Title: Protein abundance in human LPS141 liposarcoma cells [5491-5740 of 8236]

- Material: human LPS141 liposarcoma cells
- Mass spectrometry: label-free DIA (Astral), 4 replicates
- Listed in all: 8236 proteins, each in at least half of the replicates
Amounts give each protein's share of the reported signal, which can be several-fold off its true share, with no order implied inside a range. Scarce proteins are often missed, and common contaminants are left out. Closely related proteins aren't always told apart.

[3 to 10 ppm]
gene	name
ABCD4	Lysosomal cobalamin transporter ABCD4
ABLIM3	Actin-binding LIM protein 3
ADAR	Double-stranded RNA-specific adenosine deaminase
ALDH5A1	Succinate-semialdehyde dehydrogenase, mitochondrial
ALX4	Homeobox protein aristaless-like 4
AMZ2	Archaemetzincin-2
ANAPC16	Anaphase-promoting complex subunit 16
ANK2	Ankyrin-2
ANKRD54	Ankyrin repeat domain-containing protein 54
APBB1IP	Amyloid beta A4 precursor protein-binding family B member 1-interacting protein
ARFGEF3	Brefeldin A-inhibited guanine nucleotide-exchange protein 3
ARID1B	AT-rich interactive domain-containing protein 1B
ARID3A	AT-rich interactive domain-containing protein 3A
ARMC9	LisH domain-containing protein ARMC9
ARRB1	Beta-arrestin-1
ARRB2	Beta-arrestin-2
ATP7A	Copper-transporting ATPase 1
BCL11B	B-cell lymphoma/leukemia 11B
BICC1	Protein bicaudal C homolog 1
BMP2K	BMP-2-inducible protein kinase
BRF1	Transcription factor IIIB 90 kDa subunit
BRIP1	Fanconi anemia group J protein
C1GALT1C1	C1GALT1-specific chaperone 1
C5orf22	UPF0489 protein C5orf22
CAMLG	Guided entry of tail-anchored proteins factor CAMLG
CAPN5	Calpain-5
CBX4	E3 SUMO-protein ligase CBX4
CCDC77	Coiled-coil domain-containing protein 77
CCDC91	Coiled-coil domain-containing protein 91
CD22	B-cell receptor CD22
CD40	Tumor necrosis factor receptor superfamily member 5
CD46	Membrane cofactor protein
CDK13	Cyclin-dependent kinase 13
CDK16	Cyclin-dependent kinase 16
CDS2	Phosphatidate cytidylyltransferase 2
CENPQ	Centromere protein Q
CEP76	Centrosomal protein of 76 kDa
CMBL	Carboxymethylenebutenolidase homolog
CMTM3	CKLF-like MARVEL transmembrane domain-containing protein 3
CMTR2	Cap-specific mRNA (nucleoside-2'-O-)-methyltransferase 2
CNOT4	CCR4-NOT transcription complex subunit 4
COBLL1	Cordon-bleu protein-like 1
COQ3	Ubiquinone biosynthesis O-methyltransferase, mitochondrial
CRAT	Carnitine O-acetyltransferase
CREBBP	CREB-binding protein
CSNK1E	Casein kinase I isoform epsilon
CUL7	Cullin-7
CWC25	Pre-mRNA-splicing factor CWC25 homolog
CXorf38	Uncharacterized protein CXorf38
CYRIA	CYFIP-related Rac1 interactor A
DCAF15	DDB1- and CUL4-associated factor 15
DCP2	m7GpppN-mRNA hydrolase
DDIT3	DNA damage-inducible transcript 3 protein
DDX59	Probable ATP-dependent RNA helicase DDX59
DENND4A	C-myc promoter-binding protein
DGCR8	Microprocessor complex subunit DGCR8
DGKZ	Diacylglycerol kinase zeta
DOCK11	Dedicator of cytokinesis protein 11
DPP8	Dipeptidyl peptidase 8
DUS1L	tRNA-dihydrouridine(16/17) synthase [NAD(P)(+)]-like
DUSP23	Dual specificity protein phosphatase 23
EIF4EBP1	Eukaryotic translation initiation factor 4E-binding protein 1
EP400	E1A-binding protein p400
EPHX4	Epoxide hydrolase 4
ERF	ETS domain-containing transcription factor ERF
FADS3	Fatty acid desaturase 3
FAM184A	Protein FAM184A
FAM3A	Protein FAM3A
FAS	Tumor necrosis factor receptor superfamily member 6
FBXL6	F-box/LRR-repeat protein 6
FLI1	Friend leukemia integration 1 transcription factor
FOXJ2	Forkhead box protein J2
FRMD6	FERM domain-containing protein 6
FRMD8	FERM domain-containing protein 8
FUNDC1	FUN14 domain-containing protein 1
FZD6	Frizzled-6
GALNT1	Polypeptide N-acetylgalactosaminyltransferase 1
GALNT6	Polypeptide N-acetylgalactosaminyltransferase 6
GCA	Grancalcin
GEMIN8	Gem-associated protein 8
GK/GK3	Glycerol kinase
GMFG	Glia maturation factor gamma
GNA12	Guanine nucleotide-binding protein subunit alpha-12
GNA14	Guanine nucleotide-binding protein subunit alpha-14
GPSM1	G-protein-signaling modulator 1
GPSM2	G-protein-signaling modulator 2
GRB10	Growth factor receptor-bound protein 10
GRM1	Metabotropic glutamate receptor 1
GSTT1	Glutathione S-transferase theta-1
GTF2A1	Transcription initiation factor IIA subunit 1
GTSE1	G2 and S phase-expressed protein 1
HELZ	Probable helicase with zinc finger domain
HEMK2	Methyltransferase HEMK2
HPSE	Heparanase
IFI35	Interferon-induced 35 kDa protein
IFIT1	Antiviral innate immune response effector IFIT1
IGF1R	Insulin-like growth factor 1 receptor
IMPACT	Protein IMPACT
ING1	Inhibitor of growth protein 1
INO80	Chromatin-remodeling ATPase INO80
INPP4A	Inositol polyphosphate-4-phosphatase type I A
INTS4	Integrator complex subunit 4
IRS1	Insulin receptor substrate 1
ISCA2	Iron-sulfur cluster assembly 2 homolog, mitochondrial
IVNS1ABP	Influenza virus NS1A-binding protein
JAM3	Junctional adhesion molecule C
JCAD	Junctional cadherin 5-associated protein
JMJD1C	Probable JmjC domain-containing histone demethylation protein 2C
KANSL3	KAT8 regulatory NSL complex subunit 3
KAT5	Histone acetyltransferase KAT5
KHNYN	Protein KHNYN
KIAA1217	Sickle tail protein homolog
KIF7	Kinesin-like protein KIF7
KMT2A	Histone-lysine N-methyltransferase 2A
L3MBTL2	Lethal(3)malignant brain tumor-like protein 2
LATS1	Serine/threonine-protein kinase LATS1
LDLRAP1	Low density lipoprotein receptor adapter protein 1
LENG8	Leukocyte receptor cluster member 8
LHPP	Phospholysine phosphohistidine inorganic pyrophosphate phosphatase
LIN9	Protein lin-9 homolog
LRRC8D	Volume-regulated anion channel subunit LRRC8D
LY6K	Lymphocyte antigen 6K
MAD2L1BP	MAD2L1-binding protein
MALSU1	Mitochondrial assembly of ribosomal large subunit protein 1
MBNL1	Muscleblind-like protein 1
MCRS1	Microspherule protein 1
MCUB	Calcium uniporter regulatory subunit MCUb, mitochondrial
MEST	Mesoderm-specific transcript homolog protein
MFGE8	Lactadherin
MICAL1	[F-actin]-monooxygenase MICAL1
MICAL3	[F-actin]-monooxygenase MICAL3
MKNK1	MAP kinase-interacting serine/threonine-protein kinase 1
MLYCD	Malonyl-CoA decarboxylase, mitochondrial
MMACHC	Cyanocobalamin reductase / alkylcobalamin dealkylase
MRPL43	Large ribosomal subunit protein mL43
MTMR14	Phosphatidylinositol-3,5-bisphosphate 3-phosphatase MTMR14
MUL1	Mitochondrial ubiquitin ligase activator of NFKB 1
MYO19	Unconventional myosin-XIX
NAP1L5	Nucleosome assembly protein 1-like 5
NAPRT	Nicotinate phosphoribosyltransferase
NDUFAF6	NADH dehydrogenase (ubiquinone) complex I, assembly factor 6
NDUFB8	NADH dehydrogenase [ubiquinone] 1 beta subcomplex subunit 8, mitochondrial
NEURL4	Neuralized-like protein 4
NFXL1	NF-X1-type zinc finger protein NFXL1
NME3	Nucleoside diphosphate kinase 3
NME6	Nucleoside diphosphate kinase 6
NRBF2	Nuclear receptor-binding factor 2
NSMCE1	Non-structural maintenance of chromosomes element 1 homolog
NSUN6	tRNA (cytosine(72)-C(5))-methyltransferase NSUN6
NTAN1	Protein N-terminal asparagine amidohydrolase
OSBPL1A	Oxysterol-binding protein-related protein 1
OSGEPL1	tRNA N6-adenosine threonylcarbamoyltransferase, mitochondrial
OTUD7B	OTU domain-containing protein 7B
OXR1	Oxidation resistance protein 1
PAM	Peptidyl-glycine alpha-amidating monooxygenase
PANX1	Pannexin-1
PARP9	Protein mono-ADP-ribosyltransferase PARP9
PAXX	Protein PAXX
PDCD2	Programmed cell death protein 2
PDCL	Phosducin-like protein
PHACTR2	Phosphatase and actin regulator 2
PHAF1	Phagosome assembly factor 1
PHRF1	PHD and RING finger domain-containing protein 1
PIK3CA	Phosphatidylinositol 4,5-bisphosphate 3-kinase catalytic subunit alpha isoform
PIK3CB	Phosphatidylinositol 4,5-bisphosphate 3-kinase catalytic subunit beta isoform
PIK3R1	Phosphatidylinositol 3-kinase regulatory subunit alpha
PJA2	E3 ubiquitin-protein ligase Praja-2
PLCD3	1-phosphatidylinositol 4,5-bisphosphate phosphodiesterase delta-3
PLCG2	1-phosphatidylinositol 4,5-bisphosphate phosphodiesterase gamma-2
PLEKHA2	Pleckstrin homology domain-containing family A member 2
PLXNA1	Plexin-A1
PNISR	Arginine/serine-rich protein PNISR
POLE2	DNA polymerase epsilon subunit 2
POLR3D	DNA-directed RNA polymerase III subunit RPC4
PPCDC	Phosphopantothenoylcysteine decarboxylase
PPP2R2D	Serine/threonine-protein phosphatase 2A 55 kDa regulatory subunit B delta isoform
PPP3CC	Serine/threonine-protein phosphatase 2B catalytic subunit gamma isoform
PREX1	Phosphatidylinositol 3,4,5-trisphosphate-dependent Rac exchanger 1 protein
PRUNE1	Exopolyphosphatase PRUNE1
PTDSS2	Phosphatidylserine synthase 2
PXK	PX domain-containing protein kinase-like protein
R3HDM4	R3H domain-containing protein 4
RAB20	Ras-related protein Rab-20
RAB3A	Ras-related protein Rab-3A
RAB3IP	Rab-3A-interacting protein
RAB4B	Ras-related protein Rab-4B
RAD9A	Cell cycle checkpoint control protein RAD9A
RAP2C	Ras-related protein Rap-2c
RAPH1	Ras-associated and pleckstrin homology domains-containing protein 1
RASSF5	Ras association domain-containing protein 5
RASSF8	Ras association domain-containing protein 8
RFWD3	E3 ubiquitin-protein ligase RFWD3
RPP14	Ribonuclease P protein subunit p14
RPUSD3	Mitochondrial mRNA pseudouridine synthase RPUSD3
RRP8	Ribosomal RNA-processing protein 8
RSRC1	Serine/Arginine-related protein 53
SARM1	NAD(+) hydrolase SARM1
SASS6	Spindle assembly abnormal protein 6 homolog
SBF1	Myotubularin-related protein 5
SCAP	Sterol regulatory element-binding protein cleavage-activating protein
SCYL3	Protein-associating with the carboxyl-terminal domain of ezrin
SERPINE2	Glia-derived nexin
SESTD1	SEC14 domain and spectrin repeat-containing protein 1
SKA2	Spindle and kinetochore-associated protein 2
SLC14A1	Urea transporter 1
SLC25A15	Mitochondrial ornithine transporter 1
SLC25A35	Solute carrier family 25 member 35
SLC35F2	Solute carrier family 35 member F2
SLC4A2	Anion exchange protein 2
SLC5A6	Sodium-dependent multivitamin transporter
SLIT2	Slit homolog 2 protein
SMURF2	E3 ubiquitin-protein ligase SMURF2
SOS1	Son of sevenless homolog 1
SPTBN2	Spectrin beta chain, non-erythrocytic 2
STX2	Syntaxin-2
SUFU	Suppressor of fused homolog
SYNJ1	Synaptojanin-1
TAOK1	Serine/threonine-protein kinase TAO1
TASOR2	Protein TASOR 2
TBC1D10A	TBC1 domain family member 10A
TBC1D2	TBC1 domain family member 2A
TDRKH	Tudor and KH domain-containing protein
THNSL1	Threonine synthase-like 1
TICRR	Treslin
TIMM10	Mitochondrial import inner membrane translocase subunit Tim10
TLK1	Serine/threonine-protein kinase tousled-like 1
TMEM131	Transmembrane protein 131
TMEM181	Transmembrane protein 181
TMEM68	DGAT1/2-independent enzyme synthesizing storage lipids
TOLLIP	Toll-interacting protein
TOR4A	Torsin-4A
TP53	Cellular tumor antigen p53
TPRN	Taperin
TRAM1	Translocating chain-associated membrane protein 1
TRIM41	E3 ubiquitin-protein ligase TRIM41
TRMT61B	tRNA (adenine(58)-N(1))-methyltransferase, mitochondrial
TRMU	Mitochondrial tRNA-specific 2-thiouridylase 1
TSEN54	tRNA-splicing endonuclease subunit Sen54
TTC9C	Tetratricopeptide repeat protein 9C
TTL	Tubulin--tyrosine ligase
TUFT1	Tuftelin
UCK1	Uridine-cytidine kinase 1
ULK3	Serine/threonine-protein kinase ULK3
USP4	Ubiquitin carboxyl-terminal hydrolase 4
VPS37B	Vacuolar protein sorting-associated protein 37B
WDR48	WD repeat-containing protein 48
WFIKKN2	WAP, Kazal, immunoglobulin, Kunitz and NTR domain-containing protein 2
ZCCHC17	Zinc finger CCHC domain-containing protein 17
ZNF143	Zinc finger protein 143
ZZEF1	Zinc finger ZZ-type and EF-hand domain-containing protein 1